ZEAMMB73_Zm00001d031825 ATP synthase subunit d, mitochondrial in Zea mays

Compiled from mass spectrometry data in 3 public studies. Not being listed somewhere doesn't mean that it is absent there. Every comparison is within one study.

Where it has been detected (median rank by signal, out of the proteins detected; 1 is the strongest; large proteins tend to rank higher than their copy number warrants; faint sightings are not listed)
leaf [#980 of 1700 (1 study)]

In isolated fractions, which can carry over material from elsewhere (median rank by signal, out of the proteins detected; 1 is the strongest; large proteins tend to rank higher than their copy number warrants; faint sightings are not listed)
root, soluble fraction [#270 of 1100 (1 study)]
leaf, depleted of abundant proteins [#590 of 2100 (1 study)]